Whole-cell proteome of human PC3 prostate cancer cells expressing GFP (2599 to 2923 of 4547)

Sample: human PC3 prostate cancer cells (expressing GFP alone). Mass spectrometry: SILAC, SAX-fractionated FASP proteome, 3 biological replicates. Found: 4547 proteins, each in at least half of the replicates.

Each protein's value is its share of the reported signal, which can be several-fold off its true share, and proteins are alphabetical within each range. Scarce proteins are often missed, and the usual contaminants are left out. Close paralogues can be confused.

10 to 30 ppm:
- AAAS
- AARS2
- ABCC3
- ABCC4
- ABHD11
- ABHD12
- ABLIM3
- ACSL1
- ACTR10
- ACY1
- AFAP1
- AGO2
- AGTRAP
- AK3
- AMPD2
- ANAPC5
- ANAPC7
- AP3S1
- ARAF
- ARFGAP2
- ARID1A
- ARIH1
- ASAP1
- ASH2L
- ASNSD1
- ATG5
- ATP5MJ
- ATP6V1H
- ATPAF1
- AUP1
- BAG5
- BAX
- BCAR1
- BCAT2
- BCKDHA
- BCS1L
- BLMH
- BPHL
- BRAP
- BUD23
- CAB39L
- CASK
- CBL
- CCDC22
- CCND1
- CCNY
- CCS
- CD109
- CDC73
- CDIPT
- CDK6
- CDK9
- CELF1
- CEP97
- CERS6
- CGGBP1
- CHD7
- CHLSN
- CHMP1A
- CIAO2B
- CIP2A
- CLIP2
- CLPB
- CMAS
- CMSS1
- CNOT10
- CNOT7
- CNOT9
- COPS7B
- COX16
- CREG1
- CTBP2
- CWC27
- DCP1A
- DCXR
- DDX20
- DDX41
- DHRS3
- DHX37
- DHX38
- DIS3L2
- DLGAP5
- DOCK10
- DPH5
- DRG2
- ECSIT
- EHHADH
- EIF4G3
- EIPR1
- ENOSF1
- ENY2
- EPB41L1
- EPPK1
- ERCC2
- EXOC3
- EXOC8
- EXOSC6
- EXOSC9
- FAM107B
- FAM114A2
- FAR1
- FASTKD2
- FHIP2A
- FKBP15
- FKBP8
- FOCAD
- FOXK1
- FRMD6
- FSTL1
- FTSJ1
- GABPA
- GAPVD1
- GATD1
- GCA
- GID8
- GNPDA2
- GOLPH3
- GOLPH3L
- GRPEL2
- GSK3B
- GYG1
- HDHD5
- HEBP2
- HECTD3
- HLA-A
- HMBS
- HSBP1
- HSD17B7
- HSPA14
- HTATIP2
- IFITM3/IFITM2/IFITM1
- IGFBP5
- IMUP
- INPPL1
- IPO11
- IRF3
- ITGA6
- ITM2C
- KCTD12
- KDELR1/KDELR2
- KIAA1217
- KIF11
- KIF3A
- KIF4A
- LEMD2
- LLPH
- LPXN
- LRRC8A
- LRWD1
- LTBP1
- LTV1
- LZIC
- LZTFL1
- MAGED2
- MAP1S
- MAP2K3
- MAPK9
- MAPKAPK3
- MAPRE3
- MCMBP
- MED23
- MET
- METTL1
- METTL2B/METTL2A
- MGLL
- MGME1
- MIA2
- MINPP1
- MIPEP
- MMTAG2
- MOB4
- MOCS2
- MON2
- MRPL10
- MRPL22
- MRPL4
- MRPL46
- MRPS21
- MRPS25
- MT-ND1
- MTHFD2
- MVK
- MVP
- MX1
- MYLK
- MYO9B
- NAP1L1
- NDC80
- NDUFA3
- NDUFAF3
- NDUFB1
- NDUFB3
- NEBL
- NEDD4L
- NELFCD
- NHERF2
- NIBAN1
- NME3
- NMRAL1
- NOP14
- NR2F1/NR2F2
- NSA2
- NT5DC1
- NT5E
- NTPCR
- NUBP2
- NUP54
- NUP58
- OSBPL2
- PAFAH1B1
- PARG
- PAXX
- PBRM1
- PDCL3
- PDE4DIP
- PDE6D
- PDHX
- PDIA5
- PDLIM4
- PDP1
- PEF1
- PHAX
- PIK3C2A
- PITHD1
- PKP3
- PLXNA1/PLXNA4
- POLR1B
- POLR2E
- POLR2G
- POLR2L
- PPIE
- PPM1F
- PPP1R2/PPP1R2B
- PPP1R8
- PPP4R3A
- PPP6R1
- PRKCD
- PRPF38A
- PRPF38B
- PRRC2A
- PSME3IP1
- Q6ZSR9 Uncharacterized protein FLJ45252
- QTRT2
- RAB27B
- RAB2A
- RABGGTA
- RANBP6
- RBBP9
- RBM12B
- RBM15
- RBMS1/RBMS3
- RCC1L
- RING1/RNF2
- RIPK1
- RNF14
- RNF20
- RPP30
- RPP40
- RRAS2
- RTKN
- RTN4
- SAAL1
- SAP30BP
- SCAF8/SCAF4
- SCFD2
- SEC62
- SEPTIN8
- SF3A2
- SF3B5
- SH3GLB2
- SHTN1
- SIN3A
- SLC27A4
- SLC2A1
- SLC4A2
- SLK
- SMARCC1
- SMN1
- SPRYD4
- SSU72
- STAM
- STAMBP
- STX7
- STXBP1
- SULF2
- SUPT6H
- TAMM41
- TBC1D23
- TBC1D9B
- THOC1
- THOC5
- TIMM10
- TIMM23/TIMM23B
- TIMMDC1
- TIMP1
- TMEM106B
- TMEM147
- TMEM9
- TMX4
- TRAPPC5
- TRIM26
- TRMT61A
- TRPM4
- TSPYL5
- UBE2H
- UBE2R2
- UBE4B
- UBR1
- UNC93B1
- UPF2
- UQCC1
- USE1
- UTP11
- VPS13C
- VPS33B
- VPS39
- VWA8
- WBP11
- WDR11
- WDR18
- WDR48
- WDR74
- WIPI2
- ZNF622
- ZWILCH